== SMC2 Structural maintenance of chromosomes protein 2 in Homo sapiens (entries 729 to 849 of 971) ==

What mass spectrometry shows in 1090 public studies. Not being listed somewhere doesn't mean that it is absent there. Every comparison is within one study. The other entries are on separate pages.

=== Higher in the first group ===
  invasive carcinoma vs FOXJ1-negative epithelium — laser-microdissected epithelial cells from human fallopian tube lesions and high-grade serous carcinoma — 1.6-fold (n=6)
  iPSC 201B7 vs parental dermal fibroblasts — human induced pluripotent stem cells 201B7 vs human dermal fibroblasts HDF1388 in culture — 2.7-fold (n=3)
  lesional vs non-lesional skin of psoriasis patients — laser-microdissected inner epidermis (excluding stratum corneum) of human skin biopsies — 1.6-fold (n=8)
  JC polyomavirus infection (day 14) vs mock infection — small extracellular vesicles from the supernatant of human iPSC-derived astrocytes — 21-fold (n=4)
  JC polyomavirus infection (day 21) vs mock infection — small extracellular vesicles from the supernatant of human iPSC-derived astrocytes — 46-fold (n=4)
  JC polyomavirus infection (day 28) vs mock infection — small extracellular vesicles from the supernatant of human iPSC-derived astrocytes — 41-fold (n=4)
  passage 0 vs day 17 of differentiation — human induced pluripotent stem cells differentiated into keratinocytes in culture — 1.6-fold (n=5)
  squamous cell carcinoma vs adenocarcinoma — early-stage non-small cell lung cancer tumours — 1.7-fold (n=32)
  large cell carcinoma vs adenocarcinoma — early-stage non-small cell lung cancer tumours — 1.6-fold (n=22)
  large cell neuroendocrine carcinoma vs adenocarcinoma — early-stage non-small cell lung cancer tumours — 2.3-fold (n=10)
  squamous cell carcinoma vs adenocarcinoma — primary non-small cell lung tumours from patients — 2.9-fold (n=24)
  classical Hodgkin lymphoma cells vs germinal centre B cells — laser-microdissected cells from FFPE lymph node tissue of a patient with composite lymphoma — 2.4-fold (n=4, technical repeats)
  classical Hodgkin lymphoma cells vs small lymphocytic lymphoma cells — laser-microdissected cells from FFPE lymph node tissue of a patient with composite lymphoma — 11-fold (n=4, technical repeats)
  MDA-MB-231 triple-negative breast cancer cells vs non-tumorigenic MCF-10A cells — human MDA-MB-231 breast cancer cells vs human MCF-10A breast epithelial cells — 2.8-fold (n=9)
  Plasmax vs DMEM culture medium — human MDA-MB-231BR breast cancer cells — quantified only in Plasmax (n=3)
  CAF-induced MDSC vs immature dendritic cells — monocyte-derived myeloid cells from healthy human blood donors — quantified only in CAF-induced MDSC (n=3)
  wheldone (1 µM, 24 h) vs DMSO — human OV231 ovarian cancer cells — 3-fold (n=3)
  wheldone (1 µM, 24 h) vs DMSO — human OVCAR3 ovarian cancer cells — 1.9-fold (n=3)
  fragile X syndrome vs control — neurons differentiated from human pluripotent stem cells — 1.6-fold (n=4)
  signet ring carcinoma cells vs non-cancerous epithelial cells — laser-microdissected cells from formalin-fixed prostate tissue of a patient with signet ring cell carcinoma — 6.3-fold (n=3)
  48 h after enzymatic dissociation vs undissociated monolayer — human induced pluripotent stem cell-derived retinal pigment epithelium monolayers — 3.6-fold (n=3)
  palbociclib alone (enlarged) vs palbociclib plus Torin1 for 6 days — human RPE1 cells arrested in G1 with palbociclib — 1.8-fold (n=3)
  enlarged cells vs contact-inhibited cells, both in palbociclib for 6 days — human RPE1 cells arrested in G1 with palbociclib — 2.3-fold (n=3)
  lapatinib plus human serum vs lapatinib alone — human SK-BR-3 breast cancer cells — 1.6-fold (n=2)
  MVA infection (12 h) vs mock-infected (12 h) — PMA-differentiated human THP-1 macrophages — 1.4-fold (n=2)
  MVA infection with cytosine arabinoside (12 h) vs mock-infected (12 h) — PMA-differentiated human THP-1 macrophages — 1.4-fold (n=2)

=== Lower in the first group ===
  6 Gy irradiation (48 h) vs untreated, in PBRM1 knockout cells — human 1BR3-hTERT immortalized fibroblasts — 1.7-fold (n=2)
  6-thioguanine vs untreated, in parental cells — human A375 melanoma cells — 4.3-fold (n=3, technical repeats)
  RTCB knockout vs non-targeting control, both pre-treated with interferon alpha — human A549 lung adenocarcinoma cells pre-treated with interferon alpha — 1.6-fold (n=4)
  bleomycin (60 ug/mL, 72 h) vs DMSO control — human A549 lung adenocarcinoma cells — 3.5-fold (n=5)
  cisplatin vs dimethylformamide vehicle — human A549 lung carcinoma cells — 2.1-fold (n=5)
  4 Gy ionizing radiation vs unirradiated, both PRDX6 knockdown — human A549 lung carcinoma cells — 1.9-fold (n=3)
  doxycycline-induced EWSR1-FLI1 knockdown vs untreated — human A673 Ewing sarcoma cells with doxycycline-inducible EWSR1-FLI1 shRNA — 1.8-fold (n=3)
  LPS (24 h) vs untreated — differentiated polarized monolayers of human ARPE-19 cells — 1.5-fold (n=3)
  SARS-CoV infection vs mock, both vehicle-treated — primary normal human bronchial epithelial cells (NHBE) grown in culture — 1.6-fold (n=6)
  tazemetostat vs DMSO, wild-type HIV-1 infection — human CD4+ T cells infected in vitro with wild-type HIV-1 — 1.9-fold (n=6)
  day 25 vs day 0 of differentiation — human cerebral organoids derived from stem cells — 1.3-fold (n=4)
  day 70 vs day 0 of differentiation — human cerebral organoids derived from stem cells — 2-fold (n=4)
  day 120 vs day 0 of differentiation — human cerebral organoids derived from stem cells — 2.3-fold (n=4)
  differentiated cells vs stem cells — differentiated epithelial cells of human colon organoids grown in vitro vs stem cells of human colon organoids grown in vitro — 1.6-fold (n=3)
  cortical organoids (IDMA medium) vs undifferentiated iPSCs — 10-week cortical organoids differentiated from human induced pluripotent stem cells vs human induced pluripotent stem cells (UCLiOO017-A-1 line) — 15-fold (n=3)
  cortical organoids (BrainPhys medium) vs undifferentiated iPSCs — 10-week cortical organoids differentiated from human induced pluripotent stem cells vs human induced pluripotent stem cells (UCLiOO017-A-1 line) — 18-fold (n=3)
  everolimus vs DMSO — CT5-3hTERT cancer-associated fibroblast spheroids — 2.3-fold (n=3)
  luminespib vs DMSO — CT5-3hTERT cancer-associated fibroblast spheroids — 2.3-fold (n=3)
  omipalisib vs DMSO — CT5-3hTERT cancer-associated fibroblast spheroids — 2.1-fold (n=3)
  STM METTL3 inhibitor vs DMSO — secreted proteins in conditioned medium of cultured human cells — 1.3-fold (n=4)
  conversion into adipocyte-like cells vs non-converted fibroblasts — normal human dermal fibroblasts cultured in vitro — 11-fold (n=6)
  14 days of differentiation (PBS) vs undifferentiated — human neural stem cells differentiated in culture for 14 days vs human neural stem cells in culture — 1.7-fold (n=3)
  embryoid body differentiation vs undifferentiated stem cells — embryoid bodies differentiated from human HS980 embryonic stem cells vs human HS980 embryonic stem cells — 1.4-fold (n=3)
  Barrett's esophagus vs normal esophagus — esophageal biopsies from humans — 3.4-fold (n=5)
  doxycycline-induced EWSR1-FLI1 knockdown vs untreated — human EW-22 Ewing sarcoma cells with doxycycline-inducible EWSR1-FLI1 shRNA — 1.8-fold (n=3)
  doxycycline-induced EWSR1-ERG knockdown vs untreated — human EW-3 Ewing sarcoma cells with doxycycline-inducible EWSR1-ERG shRNA — 1.6-fold (n=3)
  10 uM niclosamide vs DMSO — human foreskin fibroblasts (HFF) — 2.4-fold (n=3, technical repeats)
  YRDC knockdown vs control knockdown, both in high threonine medium — human GSC456 glioblastoma stem cells — 1.8-fold (n=4)
  filaggrin shRNA knockdown vs scrambled shRNA control — human HaCaT keratinocyte cells transduced with lentiviral shRNA — 2.3-fold (n=4)
  gefitinib-resistant HCC827/GR vs parental HCC827 — human HCC827 lung adenocarcinoma cells — 2.5-fold (n=3)
  MRPS27 knockout vs wild type — human HEK293 cells — 1.7-fold (n=4)
  cysteine-free medium vs complete medium (24 h) — human HEK293T cells — 2.3-fold (n=4)
  day 12 of hepatogenic differentiation vs day 0 undifferentiated — human induced pluripotent stem cells undergoing hepatogenic differentiation — 5.3-fold (n=4)
  HNF4A SUMO consensus motif mutant (K365R, D367A) vs wild type, at day 9 — hepatic progenitor cells (day 9 of differentiation) derived from human embryonic stem cells — 2-fold (n=4)
  testosterone, follistatin and myokine cocktail combined vs untreated — human embryonic stem cell-derived skeletal muscle myotubes (GENEA016 line) differentiated in culture — 2-fold (n=3)
  follistatin vs untreated — human embryonic stem cell-derived skeletal muscle myotubes (GENEA016 line) differentiated in culture — 1.9-fold (n=3)
  narciclasine (24 h) vs DMSO — human HMC3 microglial cells — 1.8-fold (n=3)
  PHD2 and GSTP1 double knockout vs control — human HT29 colorectal cancer cells — 1.7-fold (n=3)
  ionizing radiation-induced senescence vs proliferating cells — human hTERT RPE-1 retinal pigment epithelial cells — 8-fold (n=4)
  day 7 vs day 0 of differentiation — human imBMEP-A immortalized bone marrow erythroid progenitor cells — 20-fold (n=8)
  replicative senescent vs proliferative — NP-40-insoluble fraction of human IMR90 lung fibroblasts — 2.1-fold (n=4)
  replicative senescent vs proliferative, both ATP-supplemented — NP-40-insoluble fraction of human IMR90 lung fibroblasts — 2-fold (n=4)
  replicative senescent vs proliferative — NP-40-soluble fraction of human IMR90 lung fibroblasts — 2-fold (n=4)
  replicative senescent vs proliferative, both ATP-supplemented — NP-40-soluble fraction of human IMR90 lung fibroblasts — 2.1-fold (n=4)
  replicative senescent vs proliferative — total lysate of human IMR90 lung fibroblasts — 2-fold (n=4)
  Inflachromene (5 days) vs untreated — proliferative early-passage human IMR90 lung fibroblasts — 5.9-fold (n=3)
  serum starvation (0.01% FBS, 1 day) vs complete medium — proliferative early-passage human IMR90 lung fibroblasts — 2.9-fold (n=3)
  replicative senescence vs proliferative cells — human IMR90 lung fibroblasts — 1.7-fold (n=4)
  replicative senescence vs proliferative, both treated with 8 uM Bortezomib for 4 h — human IMR90 lung fibroblasts — 1.5-fold (n=4)
  induced hepatocytes vs iPSCs, both control — induced hepatocytes differentiated from human iPSCs in culture vs human induced pluripotent stem cells — 5.9-fold (n=5)
  Ngn2-induced neurons (18 days) vs hiPSCs — human hiPSC-derived Ngn2-induced neurons vs human hiPSCs — 3.7-fold (n=2)
  day 8 vs day 0 of neuronal differentiation — H9 human embryonic stem cells differentiating into induced neurons by NGN2 induction — 1.5-fold (n=2)
  day 10 vs day 0 of neuronal differentiation — H9 human embryonic stem cells differentiating into induced neurons by NGN2 induction — 1.5-fold (n=2)
  day 12 vs day 0 of neuronal differentiation — H9 human embryonic stem cells differentiating into induced neurons by NGN2 induction — 1.7-fold (n=2)
  9 days of differentiation vs undifferentiated iPSCs — human iPSC-derived NGN2-induced glial-free excitatory neurons (igNeurons) differentiated from iPSCs — 1.9-fold (n=3)
  day 7 of neuronal induction vs undifferentiated iPSCs — human iPSC-derived cells carrying doxycycline-inducible NGN2, cultured feeder-free — 3.7-fold (n=3)
  day 14 of neuronal induction vs undifferentiated iPSCs — human iPSC-derived cells carrying doxycycline-inducible NGN2, cultured feeder-free — 2.4-fold (n=3)
  pro-fibrotic conditions (no bFGF, higher seeding density) vs control (bFGF) — decellularized extracellular matrix deposited by iPSC-derived cardiac fibroblasts — 2.3-fold (n=3)
  day 60 vs day 5 of maturation, wild type — human iPSC-derived cardiomyocytes — 4.9-fold (n=3)
  day 60 vs day 5 of maturation, cTnC D65A mutant — human iPSC-derived cardiomyocytes — 2.7-fold (n=3)
  iPSC-derived endothelial cells (day 21) vs undifferentiated iPSCs — human iPSC-derived endothelial cells vs human induced pluripotent stem cells — 12-fold (n=3)
  day 17 of differentiation vs day 0 — human induced pluripotent stem cells differentiated into keratinocytes in culture — 3.8-fold (n=5)
  day 7 of neuronal differentiation vs undifferentiated iPSCs — human KOLF2.1J iPSCs differentiated into neurons in culture — 2.9-fold (n=5)
  day 10 of neuronal differentiation vs undifferentiated iPSCs — human KOLF2.1J iPSCs differentiated into neurons in culture — 3.8-fold (n=5)
  day 14 of neuronal differentiation vs undifferentiated iPSCs — human KOLF2.1J iPSCs differentiated into neurons in culture — 4.9-fold (n=5)
  day 21 of neuronal differentiation vs undifferentiated iPSCs — human KOLF2.1J iPSCs differentiated into neurons in culture — 4.4-fold (n=5)
  day 28 of neuronal differentiation vs undifferentiated iPSCs — human KOLF2.1J iPSCs differentiated into neurons in culture — 4.9-fold (n=5)
  day 5 vs day 3 of doxycycline-induced NGN3 differentiation — human NGN3-inducible iPSC-derived neurons (NGN3m line) differentiated in culture — 1.9-fold (n=3)
  day 4 of differentiation vs day 0 iPSCs — human Ff-I01 iPSCs differentiated into hepatocyte-like cells in 2D culture — 1.6-fold (n=2)
  day 7 of differentiation vs day 0 iPSCs — human Ff-I01 iPSCs differentiated into hepatocyte-like cells in 2D culture — 2.5-fold (n=3)
  day 9 of differentiation vs day 0 iPSCs — human Ff-I01 iPSCs differentiated into hepatocyte-like cells in 2D culture — 2.8-fold (n=3)
  day 11 of differentiation vs day 0 iPSCs — human Ff-I01 iPSCs differentiated into hepatocyte-like cells in 2D culture — 3.6-fold (n=3); this study has 3 more such comparisons
  basal-out suspension culture vs Matrigel culture, both in differentiation medium for 6 days — human jejunal enteroids derived from adult stem cells — 2.7-fold (n=4)
  apical-out suspension culture vs Matrigel culture, both in differentiation medium for 6 days — human jejunal enteroids derived from adult stem cells — 33-fold (n=4)
  PMA vs untreated, in SNORD127-inactivated cells — human K562 cells with SNORD127 gene inactivated — 1.8-fold (n=3)
  PMA vs untreated, in SNORD98-inactivated cells — human K562 cells with SNORD98 gene inactivated — 1.6-fold (n=4)
  PMA vs untreated, in SNORD91A-inactivated cells — human K562 cells with SNORD91A gene inactivated — 1.7-fold (n=4)
  differentiation day 1 (24 h) vs proliferating myoblasts (day -1) — immortalized human KM155C25 skeletal muscle satellite cells — 1.5-fold (n=3)
  differentiation day 2 (48 h) vs proliferating myoblasts (day -1) — immortalized human KM155C25 skeletal muscle satellite cells — 2.3-fold (n=3)
  differentiation day 3 (72 h) vs proliferating myoblasts (day -1) — immortalized human KM155C25 skeletal muscle satellite cells — 2.9-fold (n=3)
  differentiation day 4 (96 h) vs proliferating myoblasts (day -1) — immortalized human KM155C25 skeletal muscle satellite cells — 3.2-fold (n=3)
  10 nM R1881 vs ethanol vehicle — human LNCaP cells grown in charcoal-stripped serum medium — 4.4-fold (n=3)
  day 15 of differentiation vs day 0, wild type — human LUHMES cells differentiated towards neurons in culture — 3.9-fold (n=3)
  M1 macrophages vs monocytes — monocyte-derived myeloid cells from healthy human blood donors vs monocytes from healthy human blood donors — quantified only in Monocytes (n=3)
  TGF-β1 (10 days) vs untreated — human MCF10A cells — 1.3-fold (n=2)
  fulvestrant (15 days) vs untreated — human MCF7 breast cancer cells — quantified only in control (n=3)
  palbociclib (7 days) vs DMSO, in serum-containing medium — human MDA-MB-231 breast cancer cells — 2.3-fold (n=2)
  palbociclib (7 days) vs DMSO, serum-free medium for the last 24 h — human MDA-MB-231 breast cancer cells — 2.2-fold (n=3)
  palbociclib (7 days) vs DMSO — serum-free culture medium of human MDA-MB-231 breast cancer cells — 1.5-fold (n=3)
  doxycycline-induced CTTN knockdown vs uninduced — Mel-167 circulating melanoma tumor cell line with doxycycline-inducible CTTN shRNA — 1.8-fold (n=3)
  day 2 vs day 0 of adipogenic induction, no inhibitor — human mesenchymal stem cells during induced adipogenic differentiation — 2-fold (n=3)
  doxycycline-induced EWSR1-FLI1 knockdown vs untreated — human MHH-ES-1 Ewing sarcoma cells with doxycycline-inducible EWSR1-FLI1 shRNA — 2.6-fold (n=3)
  palbociclib (24 h) vs DMSO — human MM.1S multiple myeloma cells — 1.3-fold (n=2)
  PMA vs untreated — human MO3.13 oligodendroglial cell line — 1.9-fold (n=3)
  crenolanib plus HPI-1 combination vs DMSO control — human MOLM-14 acute myeloid leukemia cells — 1.4-fold (n=3)